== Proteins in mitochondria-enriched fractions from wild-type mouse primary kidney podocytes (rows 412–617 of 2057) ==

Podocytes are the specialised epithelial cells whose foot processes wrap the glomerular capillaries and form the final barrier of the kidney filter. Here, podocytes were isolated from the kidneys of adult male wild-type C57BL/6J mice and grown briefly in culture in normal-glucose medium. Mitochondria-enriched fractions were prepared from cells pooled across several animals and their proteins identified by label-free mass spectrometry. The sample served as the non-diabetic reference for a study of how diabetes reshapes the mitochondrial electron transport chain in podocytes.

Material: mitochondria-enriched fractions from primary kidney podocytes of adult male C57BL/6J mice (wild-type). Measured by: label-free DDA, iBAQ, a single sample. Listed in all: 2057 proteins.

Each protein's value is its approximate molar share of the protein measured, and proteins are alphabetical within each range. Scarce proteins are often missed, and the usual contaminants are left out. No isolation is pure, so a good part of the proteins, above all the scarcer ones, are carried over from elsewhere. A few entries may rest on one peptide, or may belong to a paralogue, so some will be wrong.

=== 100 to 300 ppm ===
  108167922
  Acad12
  Acad9
  Acsl6
  Actr3b
  Adhfe1
  Afg3l2
  Agk
  Aif1l
  Akr1b3
  Aldh5a1
  Aldoa
  Amacr
  Anxa5
  Arpc2
  Arpc3
  Arpc5
  Asah1
  Atad3a
  Atp6v1e1
  Atp6v1g1
  Canx
  Capza1
  Capza2
  Capzb
  Ccdc58
  Ccdc90b
  Cetn2
  Chchd2
  Clcnka
  Clic5
  Cox17
  Cpt1b
  Cryz
  Ctnna1
  Ctsd
  Dnaja3
  Echdc2
  Echdc3
  Eci2
  Eno1
  Eno1b
  Epcam
  Ethe1
  Fahd1
  Fech
  Fkbp2
  Gcdh
  Gcsh
  Glod4
  Glrx5
  Gm15501
  Gna13
  Gnai2
  Gnb1
  Gnb2
  Gpd2
  Grpel1
  Gsn
  Gstz1
  Hibch
  Higd1a
  Hist1h1a
  Hist1h1b
  Hnrnpa2b1
  Hnrnpd
  Hsd17b4
  Hsdl2
  Iars2
  Iba57
  Il19
  Iqcf3
  Isoc2b
  Itgb1
  Lad1
  Mal2
  Mdh1
  Mgst3
  Mif
  Mrps21
  Mrps26
  Mrrf
  Msra
  Mtch1
  Mtch2
  Myo1c
  Nfs1
  Nipsnap1
  Nme2
  Opa1
  P4hb
  Park7
  Pdk1
  Pdk3
  Pkm
  Prodh
  Rab33b
  Rab3a
  Rab6a
  Rala
  Rap1a
  Rap1b
  Rpl13
  Rpl14
  Rpl17
  Rpl18
  Rpl19
  Rpl27
  Rpl27a
  Rpl31
  Rpl6
  Rps14
  Rps20
  Rps3
  Rps8
  Rps9
  Rsu1
  Scp2
  Sdr39u1
  Serhl
  Sfxn1
  Slc2a1
  Spr
  Sqrdl
  Stoml2
  Suox
  Tfam
  Timm50
  Tmem65
  Tmod3
  Tpi1
  Tpm1
  Txn1
  Ubb
  Vwa8
  Ywhab
  Ywhae
  Zadh2

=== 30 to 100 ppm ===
gene	protein name
235072	septin 7
52398	septin 11
Acp6	Lysophosphatidic acid phosphatase type 6
Acsf3	Malonate--CoA ligase ACSF3, mitochondrial
Adck3	aarF domain containing kinase 3
Aldh3a2	Aldehyde dehydrogenase family 3 member A2
Atp6v1a	V-type proton ATPase catalytic subunit A
Atpif1	ATPase inhibitory factor 1
Banf1	Barrier-to-autointegration factor
Car4	carbonic anhydrase 4
Coq7	NADPH-dependent 3-demethoxyubiquinone 3-hydroxylase, mitochondrial
Cyb5r1	NADH-cytochrome b5 reductase 1
Cyp4b1	Cytochrome P450 4B1
Dguok	Deoxyguanosine kinase, mitochondrial
Dpysl2	Dihydropyrimidinase-related protein 2
Epb41	Protein 4.1
Ephx1	Epoxide hydrolase 1
Fam162a	Protein FAM162A
Gal3st4	galactose-3-O-sulfotransferase 4
Gcat	2-amino-3-ketobutyrate coenzyme A ligase, mitochondrial
Gfm1	Elongation factor G, mitochondrial
Gnai3	Guanine nucleotide-binding protein G(i) subunit alpha-3
Gpx4	Phospholipid hydroperoxide glutathione peroxidase GPX4
Grhpr	Glyoxylate reductase/hydroxypyruvate reductase
Hspa1a	Heat shock 70 kDa protein 1A
Hspa1b	Heat shock 70 kDa protein 1B
Isca1	Iron-sulfur cluster assembly 1 homolog, mitochondrial
Keg1	Glycine N-acyltransferase-like protein Keg1
Ldha	L-lactate dehydrogenase A chain
Macrod1	ADP-ribose glycohydrolase MACROD1
Minos1	mitochondrial inner membrane organizing system 1
Mpc1	Mitochondrial pyruvate carrier 1
Mrps23	Small ribosomal subunit protein mS23
Mthfd1	C-1-tetrahydrofolate synthase, cytoplasmic
Myl1	Myosin light chain 1/3, skeletal muscle isoform
Myl3	Myosin light chain 3
ND5	NADH dehydrogenase subunit 5
Nit2	Omega-amidase NIT2
Nphs1	Nephrin
Pam16	Mitochondrial import inner membrane translocase subunit TIM16
Pcbd2	Pterin-4-alpha-carbinolamine dehydratase 2
Pmpca	Mitochondrial-processing peptidase subunit alpha
Pycr2	Pyrroline-5-carboxylate reductase 2
Rdh13	Retinol dehydrogenase 13
Rhot2	Mitochondrial Rho GTPase 2
Rpl11	Large ribosomal subunit protein uL5
Rps16	Small ribosomal subunit protein uS9
Rps18	Small ribosomal subunit protein uS13
Rps19	Small ribosomal subunit protein eS19
Rps2	Small ribosomal subunit protein uS5
Scin	Scinderin
Slc12a4	Solute carrier family 12 member 4
Slc25a20	Mitochondrial carnitine/acylcarnitine carrier protein
Slc27a2	Long-chain fatty acid transport protein 2
Stx7	Syntaxin-7
Synj2bp	Synaptojanin-2-binding protein
Tha1	threonine aldolase 1
Timm10	Mitochondrial import inner membrane translocase subunit Tim10
Timm22	Mitochondrial import inner membrane translocase subunit Tim22
Timm44	Mitochondrial import inner membrane translocase subunit TIM44
Tln1	Talin-1
Tsfm	Elongation factor Ts, mitochondrial
Tspan8	Tetraspanin-8
Tubb2b	Tubulin beta-2B chain
Umod	Uromodulin
Vapb	Vesicle-associated membrane protein-associated protein B
Vcl	Vinculin
Ybx1	Y-box-binding protein 1